Cer 34:0;O3

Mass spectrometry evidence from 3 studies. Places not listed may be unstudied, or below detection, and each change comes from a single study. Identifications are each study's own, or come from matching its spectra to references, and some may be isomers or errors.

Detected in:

* blood plasma (Homo sapiens) | 2 studies
* tongue (Homo sapiens) | 1 study
* umbilical cord blood plasma (Homo sapiens) | 1 study
* cord blood plasma (Homo sapiens) | 1 study